Title: Protein HEG homolog 1 (Heg1) in Mus musculus

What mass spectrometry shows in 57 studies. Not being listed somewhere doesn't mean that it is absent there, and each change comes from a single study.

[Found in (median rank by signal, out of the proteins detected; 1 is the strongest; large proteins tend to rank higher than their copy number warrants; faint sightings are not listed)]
  amniotic fluid  rank 210 of 530 (1 study)
  cerebrospinal fluid  rank 440 of 1100 (7 studies, 220 to 640)
  ascites  rank 570 of 1500 (2 studies)
  blood plasma  rank 610 of 1200 (4 studies, 480 to 640)
  pulmonary artery smooth muscle cells  rank 1200 of 2200 (1 study)
  podocytes  rank 2600 of 7400 (1 study)
  hepatoma cells  rank 3300 of 8600 (1 study)
  gonadal adipose tissue  rank 3100 of 6400 (1 study)
  B cells  rank 3500 of 7500 (1 study)
  heart  rank 3200 of 6500 (2 studies, 1800 to 4600)
  brain endothelial cells  rank 3100 of 5800 (2 studies, 1600 to 4600)
  thoracic aorta  rank 3700 of 7900 (1 study)
  adipose tissue  rank 3300 of 6500 (1 study)
  aorta  rank 2900 of 4600 (2 studies, 2700 to 3100)
  lung  rank 3600 of 7000 (9 studies, middle half 2400 to 4000)
  glomerulus  rank 3900 of 7400 (2 studies, 3700 to 4000)
  subcutaneous white adipose tissue  rank 3800 of 7100 (2 studies, 2600 to 5000)
  large intestine  rank 3900 of 7300 (1 study)
  kidney glomerulus  rank 4300 of 8800 (1 study)
  heart left ventricle  rank 3500 of 5100 (1 study)
  lung fibroblasts  rank 4200 of 7100 (1 study)
  ovary  rank 3900 of 5900 (1 study)
  anterior presomitic mesoderm  rank 4600 of 7500 (1 study)
  MH22a cells  rank 4300 of 6300 (1 study)
  cortical astrocytes  rank 4400 of 6500 (1 study)
  posterior presomitic mesoderm  rank 4700 of 7400 (1 study)
  stomach  rank 4600 of 7100 (1 study)
  somites  rank 5000 of 7500 (1 study)
  glomeruli  rank 6200 of 9700 (1 study)
  colon  rank 6000 of 8800 (1 study)

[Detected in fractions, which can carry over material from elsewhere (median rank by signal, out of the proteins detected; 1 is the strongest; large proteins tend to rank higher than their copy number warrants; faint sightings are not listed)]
  dermal microvascular endothelial cells, extracellular vesicles  rank 620 of 3300 (1 study)

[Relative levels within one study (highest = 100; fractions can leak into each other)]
  brain 100, lung 74, subcutaneous white adipose tissue 63, gonadal adipose tissue 42, down to kidney 19
  fractions of 4T1 cells: small extracellular vesicles 100, 2800 g pellet 27, large extracellular vesicles 18, blebbisomes 13, down to motile vesicles 4

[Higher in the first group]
  activated vs naive [primary B cells from mouse lymph nodes]: quantified only in Activated control (n=3)
  LPS and IL-4 (24 h) vs naive [CD19+ B cells sorted from lymph nodes of adult C57BL/6 mice]: quantified only in LPS + IL-4 (n=3)
  anti-CD40 (40 h) vs naive [B cells purified from lymph nodes of adult C57BL/6 mice]: quantified only in CD40 (n=3)
  anti-IgM (40 h) vs naive [B cells purified from lymph nodes of adult C57BL/6 mice]: quantified only in IgM (n=3)
  anti-IgM + anti-CD40 (40 h) vs naive [B cells purified from lymph nodes of adult C57BL/6 mice]: quantified only in IgM + CD40 (n=3)
  FOXK1 overexpression vs empty vector, non-stimulated [primary CD4+ T cells from mice transduced with a Foxk1 vector vs primary CD4+ T cells from mice transduced with an empty vector]: 1.9-fold (n=4)
  DSS colitis day 10 vs healthy [decellularized extracellular matrix of colon from mice]: 2.1-fold (n=5)
  CYLD-deficient vs wild-type, day 3 of reprogramming [mouse embryonic fibroblasts and early iPSC colonies during reprogramming with Yamanaka factors]: 1.9-fold (n=3)
  CYLD-deficient vs wild-type, day 4 of reprogramming [mouse embryonic fibroblasts and early iPSC colonies during reprogramming with Yamanaka factors]: 1.9-fold (n=3)
  CCl4 vs olive oil control [liver of male C57BL/6 mice]: 1.4-fold (n=3)
  tirapazamine-resistant subline (kept in 5 µM tirapazamine) vs parental line [mouse MH22a hepatoma cells]: 1.6-fold (n=3)
  4 weeks vs 1 week of age [spleen of C57BL/6J mice]: 1.5-fold (n=10)

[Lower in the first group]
  trametinib plus nintedanib (3 days) vs untreated [secreted proteins in concentrated culture supernatant of mouse 9091 pancreatic cancer cells]: quantified only in 9091 control (n=3)
  trametinib plus nintedanib (7 days) vs untreated [secreted proteins in concentrated culture supernatant of mouse 9091 pancreatic cancer cells]: quantified only in 9091 control (n=3)
  bleomycin vs saline, in Vcan heterozygous mice [lung tissue of mice]: 1.8-fold (n=3)
  24 h 2D culture of primary hepatocytes vs whole liver [primary hepatocytes isolated from liver of adult male C57BL/6NTac mice and 2D-cultured vs liver of adult male C57BL/6NTac mice]: quantified only in Liver (n=8)

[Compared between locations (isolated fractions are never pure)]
  MoVes vs small EVs [extracellular vesicles from mouse 4T1 breast cancer cells]: 20-fold lower (n=3)
  TIS vs parental cell lysate [Mus musculus T-cell blasts]: 8.1-fold higher (n=3)

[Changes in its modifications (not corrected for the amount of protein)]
  S1275 phosphorylation (E9Q7X6): 32 °C vs 37 °C, both in 350 mOsm/l medium [quiescent primary lung fibroblasts from mice, grown to confluence in culture]: 1.4-fold lower (n=2)
  S388 O-GalNAc glycosylation (E9Q7X6): Galnt3 knockout vs wild type [submandibular gland of six-month-old female mice]: 1.4-fold lower (n=2)
  S401 phosphorylation (E9Q7X6): dexamethasone vs untreated, both insulin-stimulated [mouse 3T3-L1 adipocytes differentiated in culture]: 3.8-fold lower (n=4)
  T201 O-GalNAc glycosylation (E9Q7X6): Galnt3 knockout vs wild type [submandibular gland of six-month-old male mice]: 1.5-fold higher (n=2)